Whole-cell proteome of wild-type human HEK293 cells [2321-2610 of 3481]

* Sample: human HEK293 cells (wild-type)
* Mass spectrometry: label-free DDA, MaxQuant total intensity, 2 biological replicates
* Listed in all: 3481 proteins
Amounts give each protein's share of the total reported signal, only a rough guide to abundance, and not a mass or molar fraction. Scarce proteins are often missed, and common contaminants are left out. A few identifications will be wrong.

gene	protein_name	share (ppm)	found_in
CFDP1	Craniofacial development protein 1	16	2/2
NAA25	N-alpha-acetyltransferase 25, NatB auxiliary subunit	16	2/2
PPP4R2	Serine/threonine-protein phosphatase 4 regulatory subunit 2	16	2/2
BRK1	Protein BRICK1	16	2/2
ZYG11B	Protein zyg-11 homolog B	16	2/2
AKT1	RAC-alpha serine/threonine-protein kinase	16	2/2
OSBPL9	Oxysterol-binding protein-related protein 9	16	2/2
MRPL22	Large ribosomal subunit protein uL22m	16	2/2
DHX36	ATP-dependent DNA/RNA helicase DHX36	16	2/2
SNAP23	Synaptosomal-associated protein 23	16	2/2
GMDS	GDP-mannose 4,6 dehydratase	16	2/2
EFHD2	EF-hand domain-containing protein D2	16	2/2
GTF3C1	General transcription factor 3C polypeptide 1	16	2/2
CHMP2A	Charged multivesicular body protein 2a	16	2/2
USP11	Ubiquitin carboxyl-terminal hydrolase 11	16	2/2
ACTR1B	Beta-centractin	16	2/2
CYP51A1	Lanosterol 14-alpha demethylase	16	2/2
MGST3	Glutathione S-transferase 3, mitochondrial	16	2/2
UBE2Q1	Ubiquitin-conjugating enzyme E2 Q1	16	2/2
FAM136A	Protein FAM136A	16	2/2
SMARCB1	SWI/SNF-related matrix-associated actin-dependent regulator of chromatin subfamily B member 1	16	2/2
RAB3GAP2	Rab3 GTPase-activating protein non-catalytic subunit	16	2/2
MTHFD1L	Monofunctional C1-tetrahydrofolate synthase, mitochondrial	15	2/2
FMR1	Fragile X messenger ribonucleoprotein 1	15	2/2
MRPS35	Small ribosomal subunit protein mS35	15	2/2
EMC3	ER membrane protein complex subunit 3	15	2/2
FUCA1	Tissue alpha-L-fucosidase	15	2/2
C19orf25	UPF0449 protein C19orf25	15	2/2
SACM1L	Phosphatidylinositol-3-phosphatase SAC1	15	2/2
DCXR	L-xylulose reductase	15	2/2
UTP4	U3 small nucleolar RNA-associated protein 4 homolog	15	2/2
SENP3	Sentrin-specific protease 3	15	1/2
BABAM1	BRISC and BRCA1-A complex member 1	15	2/2
SUN2	SUN domain-containing protein 2	15	2/2
PRXL2A	Peroxiredoxin-like 2A	15	2/2
EIF4ENIF1	Eukaryotic translation initiation factor 4E transporter	15	1/2
LANCL2	LanC-like protein 2	15	2/2
MTCH1	Mitochondrial carrier homolog 1	15	2/2
EXOC5	Exocyst complex component 5	15	2/2
LACTB2	Endoribonuclease LACTB2	15	2/2
EMC1	ER membrane protein complex subunit 1	15	2/2
MGMT	Methylated-DNA--protein-cysteine methyltransferase	15	2/2
C2orf49	Ashwin	15	2/2
WASF2/WASF3	Actin-binding protein WASF2	15	2/2
SPCS3	Signal peptidase complex subunit 3	15	2/2
JAGN1	Protein jagunal homolog 1	15	1/2
GIT2	ARF GTPase-activating protein GIT2	15	2/2
ACSL4	Long-chain-fatty-acid--CoA ligase 4	15	2/2
UTP20	Small subunit processome component 20 homolog	15	2/2
APPL1	DCC-interacting protein 13-alpha	15	2/2
VAV2	Guanine nucleotide exchange factor VAV2	15	2/2
RUFY1	RUN and FYVE domain-containing protein 1	15	2/2
TRAF2	TNF receptor-associated factor 2	15	2/2
WDR26	WD repeat-containing protein 26	15	2/2
UBXN4	UBX domain-containing protein 4	15	2/2
PTCD3	Small ribosomal subunit protein mS39	15	2/2
RIDA	2-iminobutanoate/2-iminopropanoate deaminase	15	2/2
NUP35	Nucleoporin NUP35	15	2/2
STK4	Serine/threonine-protein kinase 4	14	2/2
NEMP1	Nuclear envelope integral membrane protein 1	14	2/2
GNB4	Guanine nucleotide-binding protein subunit beta-4	14	2/2
PLXNB2	Plexin-B2	14	2/2
PELO	Protein pelota homolog	14	2/2
PIP4K2C	Phosphatidylinositol 5-phosphate 4-kinase type-2 gamma	14	2/2
MBNL1/MBNL3/MBNL2	Muscleblind-like protein 1	14	2/2
GOLGB1	Golgin subfamily B member 1	14	2/2
ZC3H4	Zinc finger CCCH domain-containing protein 4	14	2/2
SSU72	RNA polymerase II subunit A C-terminal domain phosphatase SSU72	14	2/2
TFCP2/UBP1	Alpha-globin transcription factor CP2	14	2/2
POLE	DNA polymerase epsilon catalytic subunit A	14	2/2
TRIR	Telomerase RNA component interacting RNase	14	2/2
LTV1	Protein LTV1 homolog	14	2/2
MRPS14	Small ribosomal subunit protein uS14m	14	2/2
CCDC97	Coiled-coil domain-containing protein 97	14	2/2
SREK1	Splicing regulatory glutamine/lysine-rich protein 1	14	2/2
PYCR1	Pyrroline-5-carboxylate reductase 1, mitochondrial	14	2/2
EFL1	Elongation factor-like GTPase 1	14	2/2
DDX49	Probable ATP-dependent RNA helicase DDX49	14	2/2
H2AC14/H2AC12/H2AJ/…	Histone H2A type 1-J	14	1/2
SDF2L1	Stromal cell-derived factor 2-like protein 1	14	2/2
CNOT2	CCR4-NOT transcription complex subunit 2	14	1/2
PURA	Transcriptional activator protein Pur-alpha	14	2/2
SDCBP	Syntenin-1	14	2/2
MGST1	Microsomal glutathione S-transferase 1	14	2/2
ALDH16A1	Aldehyde dehydrogenase family 16 member A1	14	2/2
SNX1	Sorting nexin-1	14	2/2
GTF2F2	General transcription factor IIF subunit 2	14	2/2
RMDN1	Regulator of microtubule dynamics protein 1	14	2/2
CASP7	Caspase-7	14	2/2
UBAC1	Ubiquitin-associated domain-containing protein 1	14	2/2
LRRC1	Leucine-rich repeat-containing protein 1	14	2/2
EXOSC5	Exosome complex component RRP46	14	2/2
C8orf33	UPF0488 protein C8orf33	14	2/2
SERPINB1	Leukocyte elastase inhibitor	14	1/2
TMX3	Protein disulfide-isomerase TMX3	14	2/2
ILKAP	Integrin-linked kinase-associated serine/threonine phosphatase 2C	14	2/2
EGLN1/EGLN3	Egl nine homolog 1	14	2/2
WDR82	WD repeat-containing protein 82	14	2/2
RBM28	RNA-binding protein 28	14	1/2
PMVK	Phosphomevalonate kinase	13	2/2
ZNF598	E3 ubiquitin-protein ligase ZNF598	13	1/2
ACADVL	Very long-chain specific acyl-CoA dehydrogenase, mitochondrial	13	2/2
FOXC2/FOXC1	Forkhead box protein C2	13	1/2
GIPC1	PDZ domain-containing protein GIPC1	13	2/2
RAP1GDS1	Rap1 GTPase-GDP dissociation stimulator 1	13	2/2
FNBP1	Formin-binding protein 1	13	2/2
TK1	Thymidine kinase, cytosolic	13	2/2
PRPF38B	Pre-mRNA-splicing factor 38B	13	2/2
POGZ	Pogo transposable element with ZNF domain	13	2/2
CIP2A	Protein CIP2A	13	2/2
IMPDH1	Inosine-5'-monophosphate dehydrogenase 1	13	2/2
DTYMK	Thymidylate kinase	13	2/2
USP47	Ubiquitin carboxyl-terminal hydrolase 47	13	2/2
ARFGAP1	ADP-ribosylation factor GTPase-activating protein 1	13	2/2
COQ8A	Atypical kinase COQ8A, mitochondrial	13	2/2
ORC2	Origin recognition complex subunit 2	13	2/2
MRPS12	Small ribosomal subunit protein uS12m	13	2/2
FN3K	Fructosamine-3-kinase	13	1/2
UNG	Uracil-DNA glycosylase	13	2/2
CLPTM1L	Lipid scramblase CLPTM1L	13	2/2
PALM2AKAP2	PALM2-AKAP2 fusion protein	13	2/2
MRPL9	Large ribosomal subunit protein bL9m	13	2/2
CDC73	Parafibromin	13	2/2
TXNDC9	Thioredoxin domain-containing protein 9	13	2/2
FAM3C	Protein FAM3C	13	2/2
PRCC	Proline-rich protein PRCC	13	2/2
EXOSC1	Exosome complex component CSL4	13	2/2
STRN	Striatin	13	2/2
GPN1	GPN-loop GTPase 1	13	1/2
KIF1B	Kinesin-like protein KIF1B	13	2/2
STXBP1	Syntaxin-binding protein 1	13	2/2
GINS2	DNA replication complex GINS protein PSF2	13	2/2
PRAF2	PRA1 family protein 2	13	2/2
YME1L1	ATP-dependent zinc metalloprotease YME1L1	13	2/2
PPP1R18	Phostensin	13	2/2
GLS	Glutaminase kidney isoform, mitochondrial	13	2/2
RAB11FIP1	Rab11 family-interacting protein 1	13	2/2
PHKA1	Phosphorylase b kinase regulatory subunit alpha, skeletal muscle isoform	13	2/2
AMPD2	AMP deaminase 2	13	2/2
ZNF638	Zinc finger protein 638	13	2/2
PIR	Pirin	13	2/2
COA6	Cytochrome c oxidase assembly factor 6 homolog	13	2/2
ARMCX3	Armadillo repeat-containing X-linked protein 3	13	2/2
FAM50A	Protein FAM50A	13	2/2
POLR2G	DNA-directed RNA polymerase II subunit RPB7	13	2/2
MAZ	Myc-associated zinc finger protein	13	2/2
NDUFS6	NADH dehydrogenase [ubiquinone] iron-sulfur protein 6, mitochondrial	13	2/2
SGTB	Small glutamine-rich tetratricopeptide repeat-containing protein beta	13	2/2
HEATR3	HEAT repeat-containing protein 3	13	2/2
QNG1	Queuosine 5'-phosphate N-glycosylase/hydrolase	13	2/2
CNOT9	CCR4-NOT transcription complex subunit 9	13	2/2
NUDT19	Acyl-coenzyme A diphosphatase NUDT19	13	2/2
STAM	Signal transducing adapter molecule 1	13	2/2
SNX27	Sorting nexin-27	13	2/2
RBM22	Pre-mRNA-splicing factor RBM22	13	2/2
HDHD2	Haloacid dehalogenase-like hydrolase domain-containing protein 2	13	2/2
STIM1	Stromal interaction molecule 1	12	2/2
C19orf53	Leydig cell tumor 10 kDa protein homolog	12	2/2
MALT1	Mucosa-associated lymphoid tissue lymphoma translocation protein 1	12	2/2
PHF3	PHD finger protein 3	12	2/2
RCOR1/RCOR3	REST corepressor 1	12	1/2
DDX41	Probable ATP-dependent RNA helicase DDX41	12	2/2
CRNKL1	Crooked neck-like protein 1	12	2/2
PDCL3	Phosducin-like protein 3	12	2/2
ZC3H18	Zinc finger CCCH domain-containing protein 18	12	2/2
TAB1	TGF-beta-activated kinase 1 and MAP3K7-binding protein 1	12	2/2
DPH5	Diphthine methyl ester synthase	12	2/2
LRRC8C	Volume-regulated anion channel subunit LRRC8C	12	1/2
NCAPG2	Condensin-2 complex subunit G2	12	2/2
FLYWCH2/FLYWCH1	FLYWCH family member 2	12	2/2
KLC4	Kinesin light chain 4	12	2/2
DYNC1LI2	Cytoplasmic dynein 1 light intermediate chain 2	12	2/2
MTFR1L	Mitochondrial fission regulator 1-like	12	1/2
GRIPAP1	GRIP1-associated protein 1	12	2/2
MON2	Protein MON2 homolog	12	2/2
CWC27	Spliceosome-associated protein CWC27 homolog	12	2/2
WDR48	WD repeat-containing protein 48	12	2/2
RWDD1	RWD domain-containing protein 1	12	2/2
HEXA	Beta-hexosaminidase subunit alpha	12	2/2
AKT2	RAC-beta serine/threonine-protein kinase	12	2/2
EIF4E2	Eukaryotic translation initiation factor 4E type 2	12	2/2
SELENOF	Selenoprotein F	12	2/2
SH3GLB2	Endophilin-B2	12	2/2
SNX9	Sorting nexin-9	12	2/2
RDH14	Retinol dehydrogenase 14	12	2/2
NIT1	Deaminated glutathione amidase	12	2/2
DNAJB11	DnaJ homolog subfamily B member 11	12	1/2
PSMG3	Proteasome assembly chaperone 3	12	2/2
WLS	Protein wntless homolog	12	2/2
NFYA	Nuclear transcription factor Y subunit alpha	12	2/2
UTP3	Something about silencing protein 10	12	1/2
SPR	Sepiapterin reductase	12	2/2
BOD1/BOD1L1	Biorientation of chromosomes in cell division protein 1	12	1/2
MED4	Mediator of RNA polymerase II transcription subunit 4	12	2/2
ASF1B	Histone chaperone ASF1B	12	2/2
FKBP15	FK506-binding protein 15	12	2/2
ZNF346	Zinc finger protein 346	12	2/2
FLII	Protein flightless-1 homolog	12	2/2
TLE3	Transducin-like enhancer protein 3	12	2/2
DLG3	Disks large homolog 3	12	2/2
BPTF	Nucleosome-remodeling factor subunit BPTF	12	2/2
DNPEP	Aspartyl aminopeptidase	12	2/2
FAU	Ubiquitin-like FUBI-ribosomal protein eS30 fusion protein	11	2/2
LEMD3	Inner nuclear membrane protein Man1	11	2/2
PDXP	Chronophin	11	2/2
ATXN2	Ataxin-2	11	1/2
UBE2G1	Ubiquitin-conjugating enzyme E2 G1	11	2/2
WDR74	WD repeat-containing protein 74	11	2/2
XPNPEP3	Xaa-Pro aminopeptidase 3	11	2/2
PPWD1	Peptidylprolyl isomerase domain and WD repeat-containing protein 1	11	2/2
TMA16	Translation machinery-associated protein 16	11	2/2
KCTD5/KCTD2	BTB/POZ domain-containing protein KCTD5	11	2/2
SNX4	Sorting nexin-4	11	1/2
PIGK	GPI-anchor transamidase	11	2/2
TMEM167A	Protein kish-A	11	2/2
UBE2S	Ubiquitin-conjugating enzyme E2 S	11	1/2
PJA2	E3 ubiquitin-protein ligase Praja-2	11	2/2
UBL4A	Ubiquitin-like protein 4A	11	1/2
DNAJC13	DnaJ homolog subfamily C member 13	11	2/2
PPIL3	Peptidyl-prolyl cis-trans isomerase-like 3	11	2/2
CENPV	Centromere protein V	11	2/2
NOL6	Nucleolar protein 6	11	2/2
CCDC43	Coiled-coil domain-containing protein 43	11	2/2
MPC2	Mitochondrial pyruvate carrier 2	11	2/2
ERCC6L	DNA excision repair protein ERCC-6-like	11	2/2
WAPL	Wings apart-like protein homolog	11	2/2
CD151	CD151 antigen	11	2/2
LRWD1	Leucine-rich repeat and WD repeat-containing protein 1	11	2/2
GATD1	Glutamine amidotransferase-like class 1 domain-containing protein 1	11	2/2
SRPRA	Signal recognition particle receptor subunit alpha	11	2/2
MAIP1	m-AAA protease-interacting protein 1, mitochondrial	11	2/2
GBE1	1,4-alpha-glucan-branching enzyme	11	2/2
SCAF11	Protein SCAF11	11	2/2
BTAF1	TATA-binding protein-associated factor 172	11	2/2
MPRIP	Myosin phosphatase Rho-interacting protein	11	2/2
ADPGK	ADP-dependent glucokinase	11	2/2
RAB9A	Ras-related protein Rab-9A	11	2/2
PAF1	RNA polymerase II-associated factor 1 homolog	11	2/2
CDK7	Cyclin-dependent kinase 7	11	2/2
NDE1/NDEL1	Nuclear distribution protein nudE homolog 1	11	2/2
PIK3C2A	Phosphatidylinositol 4-phosphate 3-kinase C2 domain-containing subunit alpha	11	2/2
BCS1L	Mitochondrial chaperone BCS1	11	2/2
AGA	N(4)-(beta-N-acetylglucosaminyl)-L-asparaginase	11	2/2
ANKRD17	Ankyrin repeat domain-containing protein 17	11	2/2
PPAN	Suppressor of SWI4 1 homolog	11	2/2
NUDT16	U8 snoRNA-decapping enzyme	11	2/2
WDHD1	WD repeat and HMG-box DNA-binding protein 1	11	2/2
TST	Thiosulfate sulfurtransferase	11	2/2
HBS1L	HBS1-like protein	11	2/2
MEPCE	7SK snRNA methylphosphate capping enzyme	11	2/2
MAP2K4	Dual specificity mitogen-activated protein kinase kinase 4	10	2/2
C5orf22	UPF0489 protein C5orf22	10	2/2
SLC12A2	Solute carrier family 12 member 2	10	2/2
MAPRE2	Microtubule-associated protein RP/EB family member 2	10	1/2
THOC5	THO complex subunit 5	10	2/2
SPTLC1	Serine palmitoyltransferase 1	10	2/2
GPD2	Glycerol-3-phosphate dehydrogenase, mitochondrial	10	2/2
SMAD4	Mothers against decapentaplegic homolog 4	10	2/2
MLLT11	Protein AF1q	10	2/2
MGME1	Mitochondrial genome maintenance exonuclease 1	10	1/2
NIF3L1	NIF3-like protein 1	10	2/2
ANKRD28	Serine/threonine-protein phosphatase 6 regulatory ankyrin repeat subunit A	10	2/2
CMSS1	Protein CMSS1	10	1/2
CCDC50	Coiled-coil domain-containing protein 50	10	2/2
CYB5A	Cytochrome b5	10	2/2
CXADR	Coxsackievirus and adenovirus receptor	10	2/2
COX15	Heme A synthase COX15	10	2/2
GLA	Alpha-galactosidase A	10	2/2
LNPK	Endoplasmic reticulum junction formation protein lunapark	10	2/2
CLASP1	CLIP-associating protein 1	10	2/2
CUTC	Copper homeostasis protein cutC homolog	10	2/2
PDE6D	Retinal rod rhodopsin-sensitive cGMP 3',5'-cyclic phosphodiesterase subunit delta	10	2/2
SNAPIN	SNARE-associated protein Snapin	10	2/2
NDC80	Kinetochore protein NDC80 homolog	10	2/2
EIF1AD	Probable RNA-binding protein EIF1AD	10	2/2
LIN28B	Protein lin-28 homolog B	10	2/2
NDUFB8	NADH dehydrogenase [ubiquinone] 1 beta subcomplex subunit 8, mitochondrial	10	2/2
ARHGEF2	Rho guanine nucleotide exchange factor 2	10	2/2
GCA	Grancalcin	10	2/2
PRC1	Protein regulator of cytokinesis 1	10	2/2
ENY2	Transcription and mRNA export factor ENY2	10	1/2
FN3KRP	Ketosamine-3-kinase	10	2/2
EXOC8	Exocyst complex component 8	10	2/2
DAG1	Dystroglycan 1	10	2/2
FIP1L1	Pre-mRNA 3'-end-processing factor FIP1	10	2/2
QTRT2	Queuine tRNA-ribosyltransferase accessory subunit 2	10	2/2
MRPL16	Large ribosomal subunit protein uL16m	9.9	2/2
CD44	CD44 antigen	9.9	1/2
DCTN3	Dynactin subunit 3	9.9	2/2
NRAS/KRAS/HRAS	GTPase NRas	9.9	1/2